RUFY2 – Uncharacterized protein in Cavia porcellus

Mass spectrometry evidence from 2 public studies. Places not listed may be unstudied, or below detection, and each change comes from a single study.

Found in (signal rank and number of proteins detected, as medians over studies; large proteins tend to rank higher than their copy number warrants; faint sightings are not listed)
* sclera  #2600 of 6100 (1 study)
* choroid  #2800 of 6700 (1 study)
* retina  #4100 of 6600 (1 study)

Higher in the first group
* left ventricle free wall of guinea pig hearts; aortic constriction plus isoproterenol heart failure vs sham control: 1.5× (n=4)